## Dmel\CG12093 – AT02196p in Drosophila melanogaster

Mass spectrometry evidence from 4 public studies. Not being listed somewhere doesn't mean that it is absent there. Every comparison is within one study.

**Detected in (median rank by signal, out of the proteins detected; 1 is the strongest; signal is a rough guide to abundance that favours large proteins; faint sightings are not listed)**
• male accessory gland	no. 520 of 1500 (1 study)
• testis	no. 2500 of 5700 (1 study)
• prepupa	no. 2900 of 6900 (1 study)
• larva	no. 3100 of 5100 (2 studies, 2700 to 3500)